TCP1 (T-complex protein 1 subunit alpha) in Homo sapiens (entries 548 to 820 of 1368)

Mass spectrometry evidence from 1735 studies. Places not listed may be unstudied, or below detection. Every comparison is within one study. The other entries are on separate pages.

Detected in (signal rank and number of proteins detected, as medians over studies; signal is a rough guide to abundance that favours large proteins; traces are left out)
  epidermis of skin equivalent	rank 260 of 3700 (1 study)
  prostate cancer organoids	rank 370 of 7100 (1 study)
  pancreas	rank 260 of 3600 (6 studies, 220 to 720)
  Hs68 cells	rank 150 of 1200 (1 study)
  MUTZ-3 cells	rank 280 of 4200 (1 study)
  internal thoracic artery endothelial cells	rank 240 of 3000 (1 study)
  WI-38 cells	rank 220 of 2500 (1 study)
  liver endothelial cells	rank 410 of 8400 (1 study)
  HGEK-16 gingival keratinocytes (Homo sapiens with Aggregatibacter actinomycetemcomitans)	rank 260 of 3300 (1 study)
  CFPAC-1 cells	rank 210 of 2200 (2 studies, 200 to 220)
  UPMM3 cells	rank 250 of 3200 (1 study)
  N/TERT-1 keratinocytes	rank 370 of 6900 (1 study)
  neurons	rank 340 of 5800 (1 study)
  LN-18 cells	rank 210 of 2300 (1 study)
  IMR-32 cells	rank 250 of 3200 (1 study)
  RC-K8 cells	rank 400 of 7800 (1 study)
  melanoma	rank 390 of 7300 (3 studies, 220 to 640)
  NCI-H2030 cells	rank 340 of 5600 (2 studies, 280 to 400)
  SEM cells	rank 410 of 8100 (1 study)
  hematopoietic stem cells	rank 270 of 3500 (1 study)
  ovarian carcinoma	rank 300 of 4400 (1 study)
  double-positive cells	rank 350 of 5800 (1 study)
  leukemic stem/progenitor cells	rank 400 of 7800 (1 study)
  LX-2 cells	rank 390 of 7300 (2 studies, 380 to 400)
  EBC-1 cells	rank 320 of 5000 (2 studies, 170 to 470)
  UPMM2 cells	rank 250 of 3000 (1 study)
  T47D cells	rank 300 of 4300 (8 studies, middle half 210 to 380)
  Merkel cell carcinoma xenograft tumor (Homo sapiens with Mus musculus)	rank 470 of 11000 (1 study)
  H1975 cells	rank 250 of 3000 (1 study)
  KM12 cells	rank 340 of 5500 (2 studies, 270 to 410)
  lung tumor	rank 320 of 4700 (5 studies, 200 to 410)
  iPSC-derived astrocytes	rank 390 of 6800 (4 studies, 190 to 610)
  MNT-1 cells	rank 360 of 5800 (2 studies, 300 to 410)
  HFFF2 cells	rank 380 of 6700 (1 study)
  Capan-2 cells	rank 230 of 2400 (3 studies, 180 to 280)
  VL-17A cells	rank 370 of 6100 (1 study)
  urothelial tumor cells	rank 290 of 3700 (1 study)
  MDA-MB-415 cells	rank 300 of 4000 (1 study)
  midbrain organoids	rank 310 of 4400 (2 studies, 110 to 520)
  MCF7 cells	rank 300 of 4100 (38 studies, middle half 200 to 410)
  iPSC-derived cardioids	rank 320 of 4600 (1 study)
  NLF cells	rank 280 of 3600 (1 study)
  patient-derived glioblastoma cells	rank 300 of 4100 (1 study)
  AGS cells	rank 350 of 5300 (3 studies, 330 to 370)
  AML blasts	rank 360 of 5800 (2 studies, 240 to 490)
  HGEK-16 gingival keratinocytes (Homo sapiens with Aggregatibacter aphrophilus)	rank 280 of 3300 (1 study)
  Huh7 cells (Homo sapiens with Poliovirus)	rank 200 of 1800 (1 study)
  hippocampus	rank 310 of 4100 (4 studies, 190 to 440)
  neuroblastoma cells	rank 190 of 1600 (3 studies, 92 to 390)
  adipose-derived stem cells	rank 270 of 3100 (1 study)
  ARPE-19 cells	rank 390 of 6600 (2 studies, 310 to 470)
  Huh7 cells (Homo sapiens with Zika virus)	rank 210 of 1800 (1 study)
  intestinal organoid monolayers (Homo sapiens with microbial community)	rank 390 of 6300 (1 study)
  blood outgrowth endothelial cells	rank 440 of 8300 (1 study)
  AMO-1 cells	rank 310 of 3900 (2 studies, 280 to 340)
  brain	rank 330 of 4700 (5 studies, 230 to 520)
  lens	rank 140 of 880 (2 studies, 90 to 200)
  craniopharyngioma	rank 290 of 3600 (1 study)
  SQ20B cells	rank 280 of 3200 (1 study)
  imBMEP-A cells	rank 290 of 3500 (1 study)
  MFM223 and MDA-MB-231 cells	rank 410 of 6900 (1 study)
  vertebra	rank 370 of 5700 (1 study)
  Panc 10.05 cells	rank 370 of 5500 (1 study)
  microglia	rank 420 of 7200 (1 study)
  kidney tubulointerstitium	rank 410 of 6800 (1 study)
  iPSC-derived endothelial cells	rank 410 of 6700 (1 study)
  endothelial colony forming cells	rank 460 of 8300 (1 study)
  platelets	rank 280 of 3100 (7 studies, 130 to 410)
  CD4+ CAR-T cells	rank 360 of 5100 (1 study)
  glioblastoma	rank 300 of 3400 (8 studies, middle half 210 to 350)
  substantia nigra	rank 290 of 3200 (4 studies, 260 to 500)
  HGEK-16 gingival keratinocytes (Homo sapiens with Aggregatibacter aphrophilus with Aggregatibacter actinomycetemcomitans)	rank 290 of 3300 (1 study)
  red blood cells	rank 110 of 490 (9 studies, middle half 88 to 170)
  pancreatic tumor epithelium	rank 290 of 3200 (1 study)
  SU-DIPGXIII cells	rank 260 of 2600 (1 study)
  prostate tumor xenograft	rank 200 of 1500 (1 study)
  HaCaT cells	rank 250 of 2300 (10 studies, middle half 230 to 300)
  adipose tissue mast cells	rank 280 of 3000 (1 study)
  testicular peritubular cells	rank 260 of 2600 (2 studies, 260 to 270)
  bone marrow mesenchymal stromal cells	rank 360 of 4800 (2 studies, 220 to 510)
  HFF cells infected with parasites (Toxoplasma gondii with Homo sapiens)	rank 330 of 4000 (1 study)
  paraganglioma	rank 310 of 3500 (1 study)
  metastatic tumor	rank 240 of 2100 (1 study)
  choroid plexus organoids	rank 420 of 6300 (1 study)
  skin mast cells	rank 280 of 2900 (1 study)
  HSC-6 cells	rank 300 of 3200 (1 study)
  cartilage chondrocytes	rank 300 of 3100 (1 study)
  NIH:OVCAR-3 cells	rank 370 of 4900 (1 study)
  iPSC-derived macrophages	rank 360 of 4500 (4 studies, 220 to 510)
  frontal lobe	rank 290 of 3000 (1 study)
  pancreatic islets	rank 370 of 4700 (3 studies, 240 to 490)
  jejunal mucosa	rank 430 of 6400 (1 study)
  cardiac organoids	rank 390 of 5200 (2 studies, 360 to 430)
  urothelial tumoroids	rank 340 of 3800 (1 study)
  lung adenocarcinoma cells	rank 410 of 5600 (3 studies, 65 to 520)
  cerebral cortex	rank 370 of 4600 (6 studies, 89 to 480)
  LGG275 astrocytoma cells	rank 400 of 5300 (1 study)
  synovial fibroblasts	rank 260 of 2200 (3 studies, 160 to 740)
  temporal cortex	rank 380 of 4800 (2 studies, 370 to 390)
  colorectal adenoma	rank 400 of 5200 (2 studies)
  menstrual blood-derived mesenchymal stem cells	rank 200 of 1300 (1 study)
  blood platelets	rank 280 of 2600 (4 studies, 150 to 370)
  embryo	rank 190 of 1200 (1 study)
  monocyte-derived dendritic cells	rank 260 of 2100 (1 study)
  esophageal epithelium	rank 280 of 2500 (1 study)
  skull	rank 360 of 4200 (2 studies, 310 to 420)
  macrophages	rank 340 of 3600 (2 studies, 260 to 410)
  PANC-1 and stellate cell co-culture	rank 260 of 2200 (1 study)
  endothelial cells	rank 290 of 2700 (2 studies, 170 to 420)
  anterior lens capsule	rank 420 of 5500 (1 study)
  TIG-3 cells	rank 470 of 6700 (1 study)
  aortic smooth muscle cells	rank 420 of 5300 (1 study)
  B-ALL cells	rank 250 of 1800 (1 study)
  monocyte-derived mature dendritic cells (Homo sapiens with Human alphaherpesvirus 1)	rank 360 of 3900 (1 study)
  mature monocyte-derived dendritic cells (Homo sapiens with human herpesvirus 1)	rank 360 of 3800 (1 study)
  exocrine pancreas parenchyma	rank 290 of 2500 (1 study)
  BJ fibroblasts	rank 290 of 2500 (1 study)
  colon	rank 380 of 4300 (9 studies, middle half 300 to 550)
  BEAS-2B cells	rank 290 of 2500 (3 studies, 180 to 450)
  SK-OV-3 cells	rank 370 of 3900 (5 studies, 160 to 980)
  SCC-25 cells	rank 340 of 3300 (1 study)
  HEK293T cells (Homo sapiens with Human immunodeficiency virus 2)	rank 170 of 820 (1 study)
  HGEK-16 gingival keratinocytes	rank 330 of 3100 (1 study)
  circulating osteoprogenitor cells	rank 320 of 2900 (1 study)
  coronary artery smooth muscle cells	rank 350 of 3600 (2 studies, 340 to 360)
  ascending colon	rank 280 of 2300 (1 study)
  pancreatic ductal adenocarcinoma xenograft (Homo sapiens with Mus musculus)	rank 320 of 2800 (1 study)
  breast tumor	rank 340 of 3200 (9 studies, middle half 230 to 360)
  monocytes	rank 330 of 2900 (4 studies, 200 to 500)
  lung airway cells	rank 230 of 1500 (1 study)
  right atrium	rank 440 of 5200 (2 studies, 430 to 450)
  air-liquid interface bronchial epithelial cultures (Homo sapiens with Rhinovirus C)	rank 270 of 1900 (1 study)
  KURAMOCHI cells	rank 440 of 5100 (1 study)
  cardiac fibroblasts	rank 350 of 3200 (2 studies, 190 to 510)
  epithelium overlying fibroblastic foci	rank 310 of 2500 (1 study)
  maternal-fetal contact region	rank 220 of 1200 (1 study)
  skin-derived mast cells	rank 400 of 4100 (1 study)
  mature monocyte-derived dendritic cells	rank 380 of 3800 (1 study)
  cerebellum	rank 380 of 3700 (5 studies, 270 to 600)
  HCA2 fibroblasts	rank 280 of 2000 (1 study)
  SW1990 cells	rank 520 of 7000 (1 study)
  liver microtissues	rank 230 of 1300 (1 study)
  left atrium	rank 460 of 5300 (1 study)
  colon mucosa	rank 390 of 3700 (4 studies, 320 to 420)
  dermal fibroblasts	rank 470 of 5300 (10 studies, middle half 240 to 640)
  bone marrow stromal cells	rank 340 of 2800 (2 studies, 260 to 430)
  foreskin fibroblasts	rank 350 of 3000 (3 studies, 270 to 390)
  pancreatic tumor	rank 460 of 5100 (4 studies, 390 to 480)
  alveolar type 2 epithelial cells	rank 330 of 2600 (1 study)
  kidney tubules	rank 460 of 5000 (1 study)
  decidua	rank 280 of 1900 (1 study)
  blood	rank 200 of 950 (3 studies, 130 to 280)
  glioblastoma tumor	rank 370 of 3100 (1 study)
  monocyte-derived mature dendritic cells	rank 410 of 3900 (1 study)
  dorsolateral prefrontal cortex	rank 350 of 2800 (1 study)
  transplanted colon organoids	rank 450 of 4700 (1 study)
  adrenal medulla	rank 330 of 2400 (1 study)
  cardiac microtissue	rank 380 of 3300 (1 study)
  sensorimotor cortex	rank 380 of 3200 (1 study)
  thyroid gland	rank 420 of 4000 (3 studies, 350 to 440)
  thoracic aorta	rank 550 of 6800 (1 study)
  iPSC-derived microglia	rank 470 of 4800 (4 studies, 220 to 680)
  middle temporal gyrus	rank 380 of 3200 (1 study)
  pancreatic stellate cells	rank 350 of 2800 (2 studies, 54 to 660)
  mature monocyte-derived dendritic cells (Homo sapiens with human herpesvirus 2)	rank 420 of 3800 (1 study)
  teratoma	rank 400 of 3400 (1 study)
  HCT-15 cells	rank 530 of 5900 (2 studies, 120 to 930)
  monocyte-derived mature dendritic cells (Homo sapiens with Human alphaherpesvirus 2)	rank 430 of 3900 (1 study)
  Huh7 cells (Homo sapiens with Dengue virus)	rank 290 of 1800 (1 study)
  hTERT-BJ-5ta fibroblasts	rank 330 of 2300 (1 study)
  oral squamous cell carcinoma tissue	rank 280 of 1700 (1 study)
  gastric tumor tissue immune cells	rank 280 of 1600 (1 study)
  thrombus	rank 290 of 1800 (2 studies, 270 to 310)
  proximal tubular epithelial cells	rank 550 of 6400 (1 study)
  placental villi (Homo sapiens with Zika virus)	rank 390 of 3200 (1 study)
  prostate cancer cells	rank 470 of 4500 (4 studies, 210 to 930)
  valve interstitial cells	rank 610 of 7600 (1 study)
  epidermis	rank 320 of 2100 (4 studies, 300 to 330)
  diffuse intrinsic pontine glioma cells	rank 360 of 2600 (1 study)
  esophagus	rank 370 of 2800 (6 studies, 180 to 940)
  CaOV3 cells	rank 500 of 5000 (1 study)
  MCF7-TR cells	rank 250 of 1300 (1 study)
  tubulointerstitium	rank 250 of 1300 (1 study)
  ileum	rank 420 of 3500 (1 study)
  adrenal gland	rank 570 of 6300 (3 studies, 330 to 620)
  frontal cortex	rank 420 of 3500 (6 studies, 240 to 590)
  articular chondrocytes	rank 450 of 4000 (2 studies, 300 to 610)
  jejunal enterocytes	rank 570 of 6200 (1 study)
  liver metastasis	rank 610 of 7000 (1 study)
  bone marrow plasma cells	rank 510 of 4900 (2 studies, 190 to 830)
  OSU-CLL cells	rank 210 of 840 (1 study)
  endometrial organoids	rank 240 of 1100 (1 study)
  NCI-H292 cells	rank 330 of 2000 (1 study)
  kidney cortex	rank 410 of 3100 (3 studies, 340 to 450)
  olfactory bulb	rank 410 of 3000 (2 studies, 260 to 560)
  bone marrow	rank 460 of 3800 (2 studies, 410 to 520)
  meninges	rank 400 of 2800 (2 studies, 390 to 410)
  OMM2.3 cells	rank 430 of 3300 (1 study)
  skin tumor	rank 620 of 6500 (1 study)
  brown adipocytes	rank 420 of 3100 (1 study)
  myotubes	rank 380 of 2500 (3 studies, 120 to 710)
  KGN cells	rank 490 of 4100 (3 studies, 220 to 520)
  HCC1937 cells	rank 490 of 4100 (1 study)
  placental villi	rank 440 of 3200 (1 study)
  umbilical artery	rank 170 of 500 (1 study)
  MDA-MB-435 cells	rank 350 of 2000 (1 study)
  CD8+ T cell clones	rank 420 of 2800 (1 study)
  amygdala	rank 320 of 1700 (1 study)
  CHP-212 cells	rank 340 of 1900 (1 study)
  occipital cortex	rank 480 of 3800 (1 study)
  upper respiratory tract swabs (Homo sapiens with Severe acute respiratory syndrome coronavirus 2)	rank 270 of 1200 (1 study)
  induced hepatocytes	rank 600 of 5900 (1 study)
  MSTO-211H spheroids	rank 150 of 360 (1 study)
  gingival crevicular fluid (Homo sapiens with microbial community)	rank 390 of 2500 (1 study)
  OVCAR-3 cells	rank 680 of 7300 (3 studies, 270 to 790)
  adipocytes	rank 480 of 3700 (2 studies, 180 to 790)
  ReN-derived astrocytes	rank 390 of 2300 (1 study)
  iPSC-derived skeletal muscle cells	rank 270 of 1200 (1 study)
  urinary bladder	rank 450 of 3100 (2 studies, 210 to 680)
  tear fluid	rank 420 of 2700 (6 studies, 200 to 720)
  exocrine pancreas	rank 620 of 5800 (2 studies, 290 to 950)
  SCC61 cells	rank 470 of 3300 (1 study)
  prostate	rank 410 of 2500 (4 studies, 300 to 730)
  breast	rank 390 of 2300 (6 studies, 260 to 580)
  cerebellar cortex	rank 280 of 1100 (2 studies, 88 to 460)
  OMM2.5 cells	rank 470 of 3400 (1 study)
  skin	rank 440 of 2900 (13 studies, middle half 390 to 480)
  tumor-associated macrophages	rank 560 of 4700 (2 studies, 210 to 910)
  nasal mucosa	rank 410 of 2400 (2 studies, 340 to 480)
  head and neck squamous cell carcinoma tumor	rank 800 of 9200 (1 study)
  HEK293T cells (Homo sapiens with Human immunodeficiency virus 1)	rank 240 of 800 (1 study)
  metastatic pancreatic ductal adenocarcinoma tumor	rank 710 of 7000 (1 study)
  intervertebral disc	rank 320 of 1400 (1 study)
  gastric tumor tissue	rank 330 of 1500 (1 study)
  white matter	rank 380 of 2000 (6 studies, 300 to 660)
  monocyte-derived macrophages	rank 540 of 3900 (10 studies, middle half 340 to 680)
  pancreatic tumor stroma	rank 380 of 1900 (1 study)
  ocular surface	rank 340 of 1600 (1 study)
  temporal lobe	rank 530 of 3800 (1 study)
  lung	rank 480 of 3100 (11 studies, middle half 330 to 670)
  OV231 cells	rank 740 of 7200 (1 study)
  HMC3 cells	rank 790 of 8100 (2 studies, 290 to 1300)
  parietal cortex	rank 540 of 3700 (1 study)
  vestibular schwannoma	rank 200 of 530 (1 study)
  NUGC-4 cells	rank 430 of 2300 (1 study)
  amniotic fluid cells	rank 460 of 2700 (1 study)
  fibroblasts (Homo sapiens with Human betaherpesvirus 5)	rank 740 of 6900 (1 study)
  glomeruli	rank 560 of 3800 (2 studies, 500 to 610)
  skin dermal-epidermal junction	rank 270 of 920 (1 study)
  fibroblastic foci	rank 400 of 2000 (2 studies, 380 to 430)
  motor cortex	rank 500 of 3000 (1 study)
  visceral adipose tissue	rank 440 of 2300 (3 studies, 380 to 700)
  distal colon	rank 360 of 1600 (1 study)
  B cells	rank 500 of 2900 (3 studies, 220 to 990)
  cytotrophoblast progenitor cells	rank 500 of 2900 (1 study)
  sonicate fluid	rank 480 of 2700 (1 study)
  high-grade glioma	rank 540 of 3500 (2 studies, 400 to 680)
  H292 cells	rank 380 of 1700 (1 study)
  proximal colon	rank 370 of 1600 (1 study)
  gingiva	rank 350 of 1400 (1 study)
  glomerulus	rank 400 of 1800 (5 studies, 190 to 490)
  liver	rank 640 of 4700 (21 studies, middle half 510 to 700)
  intrahepatic cholangiocarcinoma cell lines	rank 490 of 2700 (1 study)
  endometrial stromal cells	rank 340 of 1300 (1 study)
  breast lobules	rank 280 of 900 (1 study)
  primary hepatocytes	rank 670 of 4900 (3 studies, 570 to 690)
  left ventricle	rank 680 of 5000 (5 studies, 420 to 1400)
  left atrial appendage	rank 440 of 2200 (1 study)
  brainstem	rank 610 of 4000 (1 study)
  bile duct	rank 660 of 4600 (1 study)
  meningioma	rank 400 of 1600 (2 studies, 350 to 440)
  rectal cancer	rank 620 of 4000 (1 study)
  HepaRG cells	rank 470 of 2200 (3 studies, 200 to 620)